Title: Homo sapiens MT1X – Metallothionein-1X

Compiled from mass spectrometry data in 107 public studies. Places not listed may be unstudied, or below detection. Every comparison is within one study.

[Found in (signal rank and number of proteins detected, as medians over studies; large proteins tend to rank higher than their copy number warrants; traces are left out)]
• BEAS-2B cells | #18 of 970 (1 study)
• cholangiocytes | #150 of 7500 (1 study)
• NT2 cells | #160 of 2200 (1 study)
• nasal epithelium ALI culture (Homo sapiens with Severe acute respiratory syndrome coronavirus 2) | #260 of 4300 (1 study)
• nasal epithelium ALI culture | #310 of 4300 (1 study)
• retina | #230 of 2100 (1 study)
• QH cells | #330 of 3500 (1 study)
• ovarian tumor | #700 of 8900 (1 study)
• thoracic aorta | #730 of 6800 (1 study)
• H9 embryonic stem cells | #600 of 4600 (1 study)
• NALM-6 cells | #880 of 8100 (1 study)
• MD55A3 cells | #880 of 7700 (1 study)
• Ishikawa cells | #640 of 3900 (1 study)
• thyroid gland | #700 of 4000 (1 study)
• HepaRG cells | #750 of 2300 (2 studies, 66 to 1400)
• esophagus | #1000 of 4100 (2 studies, 76 to 2000)
• OCI cells | #920 of 2900 (1 study)
• foreskin fibroblasts | #1600 of 9000 (1 study)
• femoral artery | #1100 of 3600 (1 study)
• primary hepatocytes | #1400 of 5400 (2 studies, 1400 to 1500)
• prostate | #1000 of 2500 (1 study)
• pancreatic stellate cells | #1100 of 2600 (2 studies, 580 to 1500)
• jejunal enterocytes | #1800 of 6200 (1 study)
• synovial fibroblasts | #1100 of 2200 (1 study)
• Huh7 cells (Homo sapiens with Severe acute respiratory syndrome coronavirus 2) | #1600 of 4200 (1 study)
• left atrium | #1900 of 5300 (1 study)
• heart | #1700 of 4200 (1 study)
• retinal pigment epithelium | #2200 of 7100 (1 study)
• pluripotent stem cells | #2000 of 5600 (1 study)
• SK-MEL-239 cells | #1800 of 4700 (1 study)
• MIA PaCa-2 cells | #1900 of 5000 (4 studies, 1400 to 3500)
• embryoid bodies | #2600 of 9500 (1 study)
• ovarian carcinoma | #1800 of 4400 (1 study)
• PANC-1 and stellate cell co-culture | #1300 of 2200 (1 study)
• hippocampus | #1800 of 4200 (1 study)
• skin | #1900 of 3600 (2 studies, 1500 to 2300)
• right atrium | #2300 of 5200 (2 studies, 2000 to 2600)
• THP-1 cells | #2600 of 5900 (3 studies, 2300 to 3000)
• JJN-3 cells | #3200 of 8400 (1 study)
• prostate cancer cells | #3500 of 9600 (1 study)
• iPSC-derived retinal pigment epithelium | #3200 of 7600 (1 study)
• left ventricle | #2600 of 5000 (1 study)
• Caco-2 cells | #3300 of 7400 (1 study)
• induced hepatocytes | #2900 of 5900 (1 study)
• NCI-H929 cells | #3600 of 8500 (1 study)
• MDA-MB-231 cells | #3000 of 5900 (7 studies, 600 to 5500)
• naive T cells | #2900 of 5400 (1 study)
• Caco-2 cells (Homo sapiens with Severe acute respiratory syndrome coronavirus 2) | #3500 of 7400 (1 study)
• DKFZ-BT40 cells | #3100 of 5600 (1 study)
• mesenchymal stem cells | #3400 of 6800 (1 study)
• MelJuSo cells | #3400 of 6700 (1 study)
• U1 cells (Homo sapiens with Human immunodeficiency virus 1) | #3400 of 6400 (1 study)
• memory T cells | #3200 of 5500 (1 study)
• RKO cells | #3700 of 7300 (1 study)
• U937 cells | #3500 of 6400 (1 study)
• OPM-2 cells | #4100 of 8100 (1 study)
• embryonic stem cells | #4400 of 9000 (1 study)
• Ewing sarcoma xenograft tumors (Homo sapiens with Mus musculus) | #3500 of 5600 (1 study)
• HMC3 cells | #4300 of 8200 (1 study)
• luminal progenitor cells | #3700 of 5800 (1 study)
• DKFZ-BT66 cells | #3800 of 5700 (1 study)
• jejunal mucosa | #4300 of 6400 (1 study)
• 293T cells (Homo sapiens with Severe acute respiratory syndrome coronavirus 2) | #4800 of 7600 (1 study)
• 293T cells | #4800 of 7600 (1 study)
• pericytes (Homo sapiens with Human immunodeficiency virus 1 with Severe acute respiratory syndrome coronavirus 2) | #4500 of 6500 (1 study)
• RC-K8 cells | #5000 of 7800 (1 study)
• HT-1080 cells | #5800 of 8900 (1 study)

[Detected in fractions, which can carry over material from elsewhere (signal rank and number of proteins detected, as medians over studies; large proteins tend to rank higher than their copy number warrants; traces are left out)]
• liver, RIPA-soluble fraction | #59 of 2200 (1 study)
• primary hepatocytes, culture medium | #110 of 870 (1 study)
• glioma cells, extracellular vesicles | #280 of 980 (1 study)
• Expi293F cells, extracellular vesicles | #480 of 2900 (1 study)
• hippocampus, lysis buffer extract | #650 of 4300 (1 study)
• retina, lysis buffer extract | #1100 of 4400 (1 study)
• hippocampus, RIPA buffer extract | #1200 of 4200 (1 study)

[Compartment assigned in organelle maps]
• cytoplasm | MRC-5 cells, fibroblasts
• cytosol | HFFF2 cells, A549 cells

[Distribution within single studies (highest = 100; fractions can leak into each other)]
• central nervous system cancer cell lines 100, haematopoietic and lymphoid cancer cell lines 88, biliary tract cancer cell lines 70, thyroid cancer cells 60, down to soft tissue cancer cell lines 4
• foreskin fibroblasts 100, embryonic stem cells 27, embryoid bodies 18
• foreskin fibroblasts 100, embryonic stem cells 28, embryoid bodies 11
• pancreatic stellate cells 100, PANC-1 and stellate cell co-culture 38, PANC-1 cells 29

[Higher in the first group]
• EBV infection (2 days) vs uninfected [primary B cells isolated from human peripheral blood and cultured]: 4.5-fold (n=3)
• EBV infection (4 days) vs uninfected [primary B cells isolated from human peripheral blood and cultured]: 9.5-fold (n=3)
• EBV infection (7 days) vs uninfected [primary B cells isolated from human peripheral blood and cultured]: 16-fold (n=3)
• EBV infection (14 days) vs uninfected [primary B cells isolated from human peripheral blood and cultured]: 8.8-fold (n=3)
• EBV infection (28 days) vs uninfected [primary B cells isolated from human peripheral blood and cultured]: 5.6-fold (n=3)
• 5 µM sodium arsenite (24 h) vs untreated [human BEAS-2B bronchial epithelial cells]: 5.1-fold (n=9)
• Sendai virus (4 h) vs uninfected [human fibroblast cells]: 1.5-fold (n=2)
• Sendai virus (6 h) vs uninfected [human fibroblast cells]: 2.6-fold (n=2)
• Sendai virus (8 h) vs uninfected [human fibroblast cells]: 3.6-fold (n=2)
• YRDC knockdown vs control knockdown, both in high threonine medium [human GSC456 glioblastoma stem cells]: 1.7-fold (n=4)
• cysteine-free medium vs complete medium (24 h) [human HEK293T cells]: 49-fold (n=4)
• cysteine-free vs cysteine-containing medium, non-targeting siRNA [human HEK293T cells]: 5.4-fold (n=3)
• cysteine-free vs cysteine-containing medium, LRRC58 siRNA [human HEK293T cells]: 11-fold (n=3)
• elesclomol with CuCl2 vs vehicle (DMSO) [human HT-1080 fibrosarcoma cells]: 2.8-fold (n=3)
• day 17 of differentiation vs day 0 [human induced pluripotent stem cells differentiated into keratinocytes in culture]: 39-fold (n=5)
• chronic BRAF-inhibitor resistant vs parental, both DMSO-treated [human K029A melanoma cells]: 4.1-fold (n=3)
• pitavastatin plus GGPP vs pitavastatin alone, in BRAF-inhibitor resistant cells [human K029A melanoma cells]: 1.6-fold (n=3)
• TGF-β1 (10 days) vs untreated [human MCF10A cells]: 2.2-fold (n=2)
• IFNγ (250 U/ml, 48 h) vs untreated [human MD55A3 melanoma cells]: 3.6-fold (n=2)
• palbociclib (7 days) vs DMSO, in serum-containing medium [human MDA-MB-231 breast cancer cells]: 1.4-fold (n=2)
• WEHI-092 (10 µM, 24 h) vs DMSO [human MDA-MB-231 breast cancer cells]: 2-fold (n=5)
• 14 days of knee-brace immobilization vs baseline [vastus lateralis muscle of healthy young men]: 1.8-fold (n=18)

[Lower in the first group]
• osteogenic induction for 14 days vs growth medium (day 0), mock control cells [human ASC/TERT1 adipose-derived mesenchymal stem cells carrying an empty vector]: 3.4-fold (n=3)
• osteogenic induction for 14 days vs growth medium (day 0), control shRNA cells [human ASC/TERT1 adipose-derived mesenchymal stem cells carrying a control shRNA vector]: 4-fold (n=3)
• Torin plus ATR inhibitor vs Torin alone [cultured human cells (FamC set)]: 1.4-fold (n=4)
• FBL knockdown vs scrambled control, 48 h [cultured human cells]: 1.8-fold (n=3)
• FBL knockdown vs scrambled control, 96 h [cultured human cells]: 3.4-fold (n=3)
• embryoid bodies vs iPSCs [embryoid bodies differentiated from human hi12 iPSCs vs human hi12 induced pluripotent stem cells]: 22-fold (n=3)
• embryoid body differentiation vs undifferentiated stem cells [embryoid bodies differentiated from human H9 embryonic stem cells vs human H9 embryonic stem cells]: 1.5-fold (n=3)
• embryoid body differentiation vs undifferentiated stem cells [embryoid bodies differentiated from human HS980 embryonic stem cells vs human HS980 embryonic stem cells]: 2.4-fold (n=3)
• orthochromatic stage vs polychromatophilic stage [FACS-sorted erythroid cells from in vitro differentiation of human CD34+ hematopoietic stem and progenitor cells]: 4.2-fold (n=4)
• gefitinib-resistant HCC827/GR vs parental HCC827 [human HCC827 lung adenocarcinoma cells]: 1.9-fold (n=3)
• MG132 vs DMSO in complete medium [human HEK293T cells]: 3.8-fold (n=4)
• MLN4924 vs DMSO in complete medium [human HEK293T cells]: 2.8-fold (n=4)
• MG132 vs DMSO in cysteine-free medium [human HEK293T cells]: 4.2-fold (n=4)
• 0.2 mM CoCl2 (24 h) vs untreated [human HEK293T cells]: 1.9-fold (n=3)
• Torin2 (24 h) vs DMSO [human HMC3 microglial cells]: 1.9-fold (n=3)
• induced hepatocytes vs iPSCs, both control [induced hepatocytes differentiated from human iPSCs in culture vs human induced pluripotent stem cells]: 7.4-fold (n=5)
• day 7 of differentiation vs day 0 iPSCs [human Ff-I01 iPSCs differentiated into hepatocyte-like cells in 2D culture]: 7-fold (n=3)
• day 9 of differentiation vs day 0 iPSCs [human Ff-I01 iPSCs differentiated into hepatocyte-like cells in 2D culture]: 5.7-fold (n=3)
• day 11 of differentiation vs day 0 iPSCs [human Ff-I01 iPSCs differentiated into hepatocyte-like cells in 2D culture]: 12-fold (n=3)
• day 13 of differentiation vs day 0 iPSCs [human Ff-I01 iPSCs differentiated into hepatocyte-like cells in 2D culture]: 22-fold (n=3)
• day 21 of differentiation vs day 0 iPSCs [human Ff-I01 iPSCs differentiated into hepatocyte-like cells in 2D culture]: 17-fold (n=3)
• basal-out suspension culture vs Matrigel culture, both in differentiation medium for 6 days [human jejunal enteroids derived from adult stem cells]: quantified only in Matrigel enteroids (n=4)
• apical-out suspension culture vs Matrigel culture, both in differentiation medium for 6 days [human jejunal enteroids derived from adult stem cells]: quantified only in Matrigel enteroids (n=4)
• pitavastatin (24 h) vs DMSO, in BRAF-inhibitor resistant cells [human K029A melanoma cells]: 1.4-fold (n=3)
• hepatocellular carcinoma tumor vs adjacent non-tumor tissue [liver tissue from patients with hepatocellular carcinoma]: 8.3-fold (n=124)
• recurrence vs non-recurrence of hepatocellular carcinoma [distant normal liver tissue (>5 cm from tumour edge) of hepatocellular carcinoma patients]: 2.5-fold (n=3)
• 10 nM R1881 vs ethanol vehicle [human LNCaP cells grown in charcoal-stripped serum medium]: 3-fold (n=3)
• long-term estrogen deprivation vs parental regular medium [human MCF7 breast cancer cells]: 2.9-fold (n=3)
• TR-57 (150 nM, 48 h) vs DMSO vehicle [human MDA-MB-231 triple-negative breast cancer cells]: 2-fold (n=11)
• 100 nM crenolanib vs DMSO control [human MOLM-14 acute myeloid leukemia cells]: 1.5-fold (n=3)
• crenolanib plus HPI-1 combination vs DMSO control [human MOLM-14 acute myeloid leukemia cells]: 1.4-fold (n=3)
• day 21 neural stem cells vs day 0 iPSCs [3D neural stem cell spheroids derived from human SBAD2 iPSCs by neural induction vs human SBAD2 induced pluripotent stem cells]: quantified only in hiPSC D0 (n=5)
• 500 nM brequinar (24 h) vs DMSO [human PaTu-8902 pancreatic cancer cells]: 1.6-fold (n=3)
• 5 uM brequinar (24 h) vs DMSO [human PaTu-8902 pancreatic cancer cells]: 2.1-fold (n=3)
• 48 h after enzymatic dissociation vs undissociated monolayer [human induced pluripotent stem cell-derived retinal pigment epithelium monolayers]: 2.1-fold (n=3)
• palbociclib alone (enlarged) vs palbociclib plus Torin1 for 6 days [human RPE1 cells arrested in G1 with palbociclib]: 1.6-fold (n=3)
• 2 days after wounding vs 1 day after wounding [full-thickness skin biopsies from leg wounds of healthy older adults]: 1.7-fold (n=14)

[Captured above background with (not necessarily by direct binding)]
• ZFP36L1 zinc-finger mutant-APEX2 pull-down vs GFP-APEX2 control [streptavidin pull-downs of APEX2-labelled proteins from human HEK293T cells expressing APEX2 fusion constructs]: 2.8-fold (n=3)
• GFP-VPS4a pull-down vs GFP control pull-down [anti-GFP pull-downs from human U2OS cells]: quantified only in VPS4a bait (n=3)

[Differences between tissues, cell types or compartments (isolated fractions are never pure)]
• foreskin fibroblasts vs H9 embryonic stem cells [Homo sapiens]: 3.7-fold higher (n=3)
• foreskin fibroblasts vs HS980 embryonic stem cells [Homo sapiens]: 3.6-fold higher (n=3)
• subacromial bursa vs supraspinatus tendon [Homo sapiens]: 1.9-fold lower (n=7)

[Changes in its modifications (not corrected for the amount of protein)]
• K25 acetylation (P80297): HDAC2 knockout with catalytically inactive HDAC2 vs wild type [human HAP1 cells]: 1.9-fold lower (n=3)
• K25 acetylation (P80297): HDAC3 knockout with catalytically inactive HDAC3 vs wild type [human HAP1 cells]: 4.4-fold lower (n=3)
• K43 acetylation (P80297): MS-275 (3 µM, 24 h) vs untreated [human HAP1 cells]: 1.4-fold higher (n=3)
• K43 acetylation (P80297): HDAC2 knockout with catalytically inactive HDAC2 vs wild type [human HAP1 cells]: 1.7-fold lower (n=3)
• K43 acetylation (P80297): HDAC3 knockout with catalytically inactive HDAC3 vs wild type [human HAP1 cells]: 3.8-fold lower (n=3)
• K51 acetylation (P80297): HDAC3 knockout with catalytically inactive HDAC3 vs wild type [human HAP1 cells]: 1.7-fold lower (n=3)
• S58 phosphorylation (P80297): MRTX1257 (24 h) vs DMSO [human MIA PaCa-2 pancreatic cancer cells]: 1.7-fold higher (n=4)